Homo sapiens TP53I3 – Quinone oxidoreductase PIG3 (entries 1 to 253 of 760)

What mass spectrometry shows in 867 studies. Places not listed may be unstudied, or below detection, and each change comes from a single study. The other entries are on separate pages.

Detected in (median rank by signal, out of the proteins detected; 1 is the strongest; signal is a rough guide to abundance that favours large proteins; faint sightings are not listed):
- TT cells [rank 280 of 8100 (1 study)]
- T47D cells [rank 220 of 4800 (7 studies, 100 to 500)]
- lens [rank 100 of 880 (2 studies, 54 to 150)]
- HCC1937 cells [rank 270 of 4100 (1 study)]
- vagina (microbial community with Homo sapiens) [rank 100 of 520 (1 study)]
- bone marrow mesenchymal stem cells [rank 390 of 4000 (3 studies, 380 to 1100)]
- uterine fluid [rank 300 of 2400 (1 study)]
- endothelial colony forming cells [rank 580 of 8300 (1 study)]
- podocytes [rank 410 of 2700 (2 studies, 210 to 610)]
- blood outgrowth endothelial cells [rank 740 of 8300 (1 study)]
- cardiac endothelial cells [rank 760 of 8400 (1 study)]
- lung endothelial cells [rank 780 of 8500 (1 study)]
- liver endothelial cells [rank 790 of 8400 (1 study)]
- A549 cells [rank 680 of 6200 (33 studies, middle half 510 to 1000)]
- BT40 cells [rank 600 of 4600 (1 study)]
- kidney endothelial cells [rank 830 of 8500 (1 study)]
- tear fluid [rank 470 of 2700 (6 studies, 260 to 730)]
- Caki-2 cells [rank 420 of 2100 (2 studies, 330 to 510)]
- choroid plexus organoids [rank 750 of 6300 (1 study)]
- luminal progenitor cells [rank 730 of 5800 (1 study)]
- LS1034 cells [rank 860 of 7900 (1 study)]
- EBC-1 cells [rank 820 of 7100 (1 study)]
- A549 cells (Homo sapiens with Influenza B virus) [rank 720 of 5300 (1 study)]
- interventricular septum [rank 740 of 5400 (1 study)]
- endometrium [rank 630 of 4000 (1 study)]
- enteroids [rank 810 of 6300 (1 study)]
- giant cell tumor of bone cells [rank 880 of 7000 (1 study)]
- iPSC-derived astrocytes [rank 880 of 6900 (3 studies, 440 to 2500)]
- A549 cells (Homo sapiens with Influenza A virus) [rank 890 of 7100 (4 studies, 490 to 1300)]
- brain endothelial cells [rank 1000 of 8500 (1 study)]
- QH cells [rank 650 of 3500 (1 study)]
- tumor [rank 880 of 6200 (1 study)]
- bronchoalveolar lavage fluid [rank 480 of 1800 (3 studies, 430 to 550)]
- rectal cancer [rank 710 of 4000 (1 study)]
- dermal lymphatic endothelial cells [rank 770 of 4600 (1 study)]
- nasal secretions [rank 430 of 1400 (1 study)]
- internal thoracic artery endothelial cells [rank 630 of 3000 (1 study)]
- ocular surface [rank 470 of 1600 (1 study)]
- skin organoid epidermis [rank 1000 of 7100 (1 study)]
- H441 cells [rank 1000 of 7600 (3 studies, 660 to 1700)]
- colon goblet cells [rank 990 of 6800 (1 study)]
- aortic endothelial cells [rank 950 of 6100 (2 studies, 830 to 1100)]
- transplanted colon organoids [rank 830 of 4700 (1 study)]
- A549 cells (Homo sapiens with Severe acute respiratory syndrome coronavirus 2) [rank 780 of 4100 (4 studies, 640 to 2000)]
- Mast97 cells [rank 1100 of 8700 (1 study)]
- renal proximal tubular epithelial cells (Homo sapiens with BK polyomavirus) [rank 1100 of 7500 (1 study)]
- renal proximal tubular epithelial cells [rank 1100 of 7500 (1 study)]
- pancreatic cancer cell lines [rank 760 of 3500 (1 study)]
- iPSC-derived cardiomyocytes [rank 990 of 6000 (7 studies, 530 to 4100)]
- patient-derived tumoroids [rank 1000 of 6600 (1 study)]
- bone marrow stromal cells [rank 690 of 2800 (2 studies, 530 to 860)]
- iPSC-derived astrocytes (Homo sapiens with JC polyomavirus) [rank 1100 of 7600 (1 study)]
- coronary artery endothelial cells [rank 830 of 3900 (4 studies, 300 to 850)]
- A549 cells (Homo sapiens with Human adenovirus C serotype 5) [rank 990 of 5600 (1 study)]
- cultured adipocytes [rank 1000 of 6000 (1 study)]
- liver spheroids [rank 1000 of 5900 (1 study)]
- mesangial cells [rank 1100 of 6800 (1 study)]
- jejunal enterocytes [rank 1100 of 6200 (1 study)]
- ERα-CALUX cells [rank 920 of 4700 (1 study)]
- NLF cells [rank 810 of 3600 (1 study)]
- low-grade serous ovarian carcinoma cell lines [rank 1000 of 5500 (1 study)]
- HepaRG cells [rank 650 of 2200 (3 studies, 630 to 980)]
- lentoid bodies [rank 1300 of 8700 (1 study)]
- osteoblasts [rank 1200 of 7100 (1 study)]
- MAST109 cells [rank 1300 of 8700 (1 study)]
- sperm [rank 980 of 5000 (3 studies, 890 to 4300)]
- neural stem cells [rank 1300 of 8400 (2 studies, 1100 to 1400)]
- cultured breast cell line [rank 1200 of 6900 (1 study)]
- HMEC-1 cells [rank 810 of 3300 (1 study)]
- ReN-derived astrocytes [rank 690 of 2300 (1 study)]
- HUVEC [rank 1100 of 6300 (6 studies, 740 to 1200)]
- endothelial cells [rank 960 of 4300 (1 study)]
- keratinocytes [rank 960 of 4400 (2 studies, 910 to 1000)]
- epidermis of skin equivalent [rank 880 of 3700 (1 study)]
- bronchoalveolar lavage fluid (Homo sapiens with Severe acute respiratory syndrome coronavirus 2) [rank 400 of 720 (1 study)]
- AGS cells [rank 1100 of 5300 (3 studies, 600 to 1100)]
- neuroblastoma cells [rank 770 of 2700 (2 studies, 720 to 820)]
- differentiated neural progenitor cells [rank 1100 of 5900 (1 study)]
- astrocytes [rank 1000 of 4800 (2 studies, 670 to 1400)]
- NCI-H2030 cells [rank 1100 of 5600 (2 studies, 530 to 1700)]
- brain microvascular endothelial cells [rank 1000 of 4900 (5 studies, 1000 to 1500)]
- umbilical vein endothelial cells [rank 1100 of 5600 (4 studies, 860 to 1400)]
- microglia [rank 1300 of 7200 (1 study)]
- pancreatic neuroendocrine neoplasm [rank 1300 of 7000 (1 study)]
- KCNR cells [rank 1400 of 8700 (1 study)]
- myoblasts (Homo sapiens with Zika virus) [rank 890 of 3300 (1 study)]
- Huh1 cells [rank 1200 of 5900 (2 studies, 620 to 1800)]
- iPSC-derived endothelial cells [rank 1300 of 6700 (1 study)]
- anterior lens capsule [rank 1200 of 5500 (1 study)]
- A549 cells (Homo sapiens with Simian adenovirus Y25 with Severe acute respiratory syndrome coronavirus 2) [rank 1300 of 6400 (1 study)]
- dental pulp stem cells [rank 1000 of 4400 (1 study)]
- HFFF2 cells (Homo sapiens with Human betaherpesvirus 5) [rank 1300 of 6800 (1 study)]
- skin-derived mast cells [rank 1000 of 4100 (1 study)]
- neuroepithelial stem cells [rank 920 of 3200 (1 study)]
- HFFF2 cells [rank 1300 of 6700 (1 study)]
- cancer-associated fibroblasts [rank 1400 of 6700 (2 studies, 890 to 1800)]
- A549-hACE2 cells [rank 1400 of 6700 (1 study)]
- red blood cells [rank 440 of 690 (2 studies, 280 to 590)]
- jejunal mucosa [rank 1300 of 6400 (1 study)]
- urothelial cells [rank 1400 of 7500 (1 study)]
- teratoma [rank 980 of 3400 (1 study)]
- cerebral organoids [rank 1300 of 6500 (6 studies, 700 to 3000)]
- KGN cells [rank 1100 of 4100 (3 studies, 1000 to 1600)]
- U2OS cells [rank 1200 of 5000 (19 studies, middle half 910 to 1400)]
- A549-ACE2 cells (Homo sapiens with Severe acute respiratory syndrome-related coronavirus) [rank 1300 of 5700 (1 study)]
- myoblasts [rank 880 of 2700 (2 studies, 870 to 890)]
- pancreas [rank 1300 of 5400 (4 studies, 570 to 1800)]
- A549-hACE2 cells (Homo sapiens with Severe acute respiratory syndrome coronavirus 2) [rank 1400 of 6700 (1 study)]
- pancreatic tumor [rank 1500 of 7600 (3 studies)]
- A2780 cells [rank 1300 of 6100 (4 studies, 900 to 1800)]
- urothelial cells (Homo sapiens with BK polyomavirus) [rank 1500 of 7500 (1 study)]
- dermal fibroblasts [rank 1300 of 5700 (9 studies, middle half 980 to 1400)]
- SGBS preadipocytes [rank 880 of 2600 (1 study)]
- Ishikawa cells [rank 1300 of 5400 (2 studies, 1200 to 1300)]
- lung microvascular endothelial cells [rank 1200 of 4600 (1 study)]
- kidney tubular epithelial cells [rank 1700 of 9200 (1 study)]
- monocyte-derived macrophages [rank 1300 of 5700 (5 studies, 1100 to 2200)]
- lymph node perfusate [rank 670 of 1500 (1 study)]
- A-498 cells [rank 1500 of 7400 (1 study)]
- VL-17A cells [rank 1400 of 6100 (1 study)]
- SNU-475 cells [rank 570 of 1000 (1 study)]
- mammary xenograft tumor (Homo sapiens with Mus musculus) [rank 1600 of 8100 (1 study)]
- synovial fibroblasts [rank 1400 of 6000 (1 study)]
- NCI-H838 cells [rank 1000 of 3100 (1 study)]
- meibomian gland carcinoma cells [rank 1100 of 3800 (1 study)]
- esophagus [rank 1300 of 4600 (4 studies, 750 to 2100)]
- NB1 cells [rank 1700 of 8300 (2 studies, 930 to 2500)]
- SK-N-SH cells (Homo sapiens with Severe acute respiratory syndrome coronavirus 2) [rank 1300 of 4600 (1 study)]
- RD cells [rank 1600 of 7700 (2 studies, 1000 to 2300)]
- SW1990 cells [rank 1600 of 7000 (1 study)]
- SiHa cells (Homo sapiens with Human papillomavirus type 16) [rank 1200 of 3900 (1 study)]
- adipocytes [rank 1000 of 3000 (1 study)]
- kidney [rank 1200 of 4200 (4 studies, 1000 to 2000)]
- meningioma [rank 880 of 2100 (1 study)]
- epidermis [rank 820 of 1900 (1 study)]
- cardiac fibroblasts [rank 1100 of 3200 (2 studies, 1000 to 1100)]
- pancreatic duct-like organoids [rank 1400 of 5200 (2 studies, 1300 to 1500)]
- ovarian tumor [rank 1700 of 7300 (3 studies, 980 to 1800)]
- hepatic progenitor cells [rank 1100 of 3400 (1 study)]
- testis [rank 1500 of 5700 (1 study)]
- hepatocyte-like cells [rank 1100 of 3300 (1 study)]
- myotubes [rank 1200 of 3500 (2 studies, 840 to 1500)]
- GSC456 glioblastoma stem cells [rank 1700 of 7000 (1 study)]
- skeletal muscle myotubes [rank 1200 of 3400 (2 studies, 1100 to 1200)]
- subcutaneous adipose tissue [rank 1300 of 3900 (3 studies, 1100 to 2200)]
- MCF10A cells [rank 1400 of 4500 (10 studies, middle half 940 to 1500)]
- induced neurons [rank 1700 of 6700 (4 studies, 1500 to 2000)]
- EGI-1 cells [rank 1500 of 5800 (1 study)]
- olfactory neuroepithelial cells [rank 1100 of 2900 (1 study)]
- cytotrophoblast progenitor cells [rank 1100 of 2900 (1 study)]
- BE(2)-C cells [rank 1500 of 5400 (2 studies, 1500 to 1600)]
- mesenchymal stem cells [rank 1600 of 6300 (3 studies, 980 to 2200)]
- bone marrow mesenchymal progenitor cells [rank 1200 of 3500 (1 study)]
- HFF-1 cells [rank 1400 of 4700 (4 studies, 1100 to 1700)]
- cholangiocytes [rank 1800 of 7500 (1 study)]
- colon organoids [rank 1800 of 7500 (1 study)]
- neural progenitor cells [rank 1800 of 7300 (3 studies, 1100 to 4600)]
- CaOV3 cells [rank 1500 of 5000 (1 study)]
- EA.hy926 cells [rank 1900 of 7900 (2 studies, 1200 to 2500)]
- stem cell-derived islets [rank 1400 of 4700 (1 study)]
- JHOC-5 cells [rank 1800 of 6900 (2 studies, 1600 to 2000)]
- amnion [rank 980 of 2100 (1 study)]
- bronchial epithelial cells (Homo sapiens with Severe acute respiratory syndrome-related coronavirus) [rank 1600 of 5400 (1 study)]
- skin fibroblasts [rank 1400 of 4100 (9 studies, middle half 1300 to 1700)]
- bone marrow mesenchymal stromal cells [rank 1500 of 4800 (2 studies, 1100 to 1900)]
- SK-N-BE(2) cells [rank 1700 of 6600 (2 studies, 1500 to 1900)]
- HepAD38 cells [rank 1400 of 4400 (1 study)]
- A549-ACE2 cells (Homo sapiens with Severe acute respiratory syndrome coronavirus 2) [rank 1600 of 5700 (3 studies, 1300 to 2600)]
- hTERT RPE-1 cells [rank 1800 of 7100 (3 studies, 1700 to 1900)]
- bronchial epithelial cells (Homo sapiens with Severe acute respiratory syndrome coronavirus 2) [rank 1600 of 5400 (1 study)]
- double-positive cells [rank 1700 of 5800 (1 study)]
- skull [rank 1400 of 4200 (2 studies, 780 to 2100)]
- kidney tubulointerstitium [rank 1800 of 6800 (1 study)]
- IMR-90 cells [rank 1900 of 7500 (1 study)]
- SH-SY5Y cells [rank 1900 of 7300 (14 studies, middle half 1700 to 2400)]
- MRC-5 cells (Homo sapiens with Simian adenovirus Y25 with Severe acute respiratory syndrome coronavirus 2) [rank 1700 of 5900 (1 study)]
- NIH:OVCAR-3 cells [rank 1600 of 4900 (1 study)]
- DKFZ-BT40 cells [rank 1700 of 5600 (1 study)]
- intestinal organoid monolayers (Homo sapiens with microbial community) [rank 1800 of 6300 (1 study)]
- organotypic epidermis [rank 1800 of 6700 (1 study)]
- MIA PaCa-2 cells [rank 1700 of 6100 (9 studies, middle half 1700 to 2000)]
- exocrine pancreas [rank 1700 of 5800 (2 studies, 1200 to 2200)]
- menstrual blood-derived mesenchymal stem cells [rank 800 of 1300 (1 study)]
- iPSC-derived midbrain progenitor cells [rank 1800 of 6700 (1 study)]
- iPSC-derived myoblasts [rank 1700 of 5700 (1 study)]
- brown adipocytes [rank 1200 of 3100 (1 study)]
- astrocytes (Homo sapiens with Severe acute respiratory syndrome coronavirus 2) [rank 1700 of 5600 (1 study)]
- right ventricle myocardium [rank 1200 of 2600 (1 study)]
- HLE-B3 cells [rank 1500 of 4600 (1 study)]
- cervical squamous cell carcinoma cells [rank 1800 of 6300 (1 study)]
- mammary epithelial and breast cancer cell lines [rank 1500 of 4300 (1 study)]
- medulloblastoma tumor [rank 2100 of 8300 (1 study)]
- ABC-1 cells [rank 1300 of 3300 (1 study)]
- ovarian clear cell carcinoma cells [rank 1800 of 6100 (1 study)]
- iPSC-derived midbrain dopaminergic neurons [rank 1900 of 6800 (2 studies, 1700 to 2200)]
- JeKo-1 cells [rank 1700 of 5500 (1 study)]
- stem cell-derived cardiomyocyte aggregates [rank 1500 of 4000 (1 study)]
- sputum [rank 990 of 1800 (2 studies, 550 to 1400)]
- iPSC-derived neurons [rank 1900 of 6800 (6 studies, 1100 to 4900)]
- HepG2 cells [rank 1900 of 6400 (18 studies, middle half 1300 to 2200)]
- hepatic stellate cells [rank 1900 of 6400 (1 study)]
- fibroblasts (Homo sapiens with human cytomegalovirus) [rank 1900 of 6600 (1 study)]
- differentiated neurons [rank 1300 of 3200 (1 study)]
- N/TERT keratinocytes [rank 1600 of 4700 (1 study)]
- visceral adipose tissue [rank 940 of 1600 (1 study)]
- lung adenocarcinoma cells [rank 1800 of 5600 (3 studies, 660 to 2100)]
- 1321N1 cells [rank 2500 of 11000 (1 study)]
- skin [rank 1600 of 4700 (5 studies, 480 to 2200)]
- skeletal muscle fibers [rank 1400 of 3200 (1 study)]
- fibroblasts [rank 2000 of 6800 (5 studies, 1600 to 4500)]
- colorectal tumor [rank 1900 of 6100 (3 studies, 1900 to 3700)]
- H1299 cells [rank 2100 of 7500 (2 studies, 1100 to 3100)]
- A1847 cells [rank 1600 of 4400 (1 study)]
- PC-3 cells [rank 2000 of 6600 (8 studies, middle half 1600 to 2500)]
- SK-MEL-28 cells [rank 2500 of 11000 (1 study)]
- pancreatic tumor stroma [rank 1100 of 1900 (1 study)]
- pancreatic stroma [rank 1800 of 5300 (1 study)]
- HFFF-TERT fibroblasts (Homo sapiens with Human betaherpesvirus 5) [rank 2000 of 7000 (2 studies, 2000 to 2100)]
- foreskin fibroblasts [rank 1300 of 3000 (3 studies, 1300 to 1600)]
- SNU-387 cells [rank 1900 of 6300 (2 studies, 1400 to 2500)]
- telencephalic organoids [rank 1900 of 5900 (1 study)]
- osteosarcoma cells [rank 2100 of 7100 (1 study)]
- granulosa cells [rank 1600 of 4000 (4 studies, 1500 to 1600)]
- pancreatic islets [rank 1900 of 5800 (2 studies, 1700 to 2100)]
- urine [rank 1200 of 2300 (1 study)]
- cardiac microtissue [rank 1400 of 3300 (1 study)]
- RPE1 cells [rank 1800 of 5100 (2 studies, 1100 to 2500)]
- lung [rank 1700 of 4700 (7 studies, 360 to 2300)]
- bronchial epithelial cells [rank 1500 of 3700 (3 studies, 1000 to 2500)]
- midbrain organoids [rank 2000 of 6300 (1 study)]
- DU145 cells [rank 2000 of 6200 (2 studies, 1500 to 2500)]
- astrocytes (Homo sapiens with Human immunodeficiency virus 1 with Severe acute respiratory syndrome coronavirus 2) [rank 1900 of 5600 (1 study)]
- colon [rank 1700 of 4400 (5 studies, 800 to 2300)]
- NCI-H292 cells [rank 1100 of 2000 (1 study)]
- skin tumor [rank 2000 of 6500 (1 study)]
- SCC13 cells [rank 1700 of 4400 (1 study)]
- meninges [rank 1400 of 3100 (1 study)]
- CHME3 cells [rank 1600 of 3800 (1 study)]
- medulloblastoma [rank 2300 of 7700 (2 studies, 2000 to 2500)]
- pancreatic ductal adenocarcinoma xenograft (Homo sapiens with Mus musculus) [rank 1400 of 2800 (1 study)]
- A549-ACE2 cells [rank 1900 of 5700 (3 studies, 1300 to 3000)]
- ARPE-19 cells [rank 2100 of 6600 (2 studies, 660 to 3500)]
- SK-N-BE(2) cells (Homo sapiens with Human alphaherpesvirus 3) [rank 1900 of 5600 (1 study)]
- WI-38 cells [rank 1300 of 2500 (1 study)]
- coronary artery smooth muscle cells [rank 1600 of 3600 (2 studies, 1100 to 2000)]
- pericytes [rank 2100 of 6500 (1 study)]
- pericytes (Homo sapiens with Severe acute respiratory syndrome coronavirus 2) [rank 2100 of 6500 (1 study)]
- H1975 cells [rank 1400 of 3000 (1 study)]
- ACHN cells [rank 1500 of 3400 (1 study)]
- diffuse intrinsic pontine glioma cells [rank 1300 of 2600 (1 study)]
- duodenum [rank 1000 of 1500 (1 study)]
- pelvis [rank 2000 of 5400 (1 study)]
- A375 cells [rank 2100 of 6000 (13 studies, middle half 2000 to 2600)]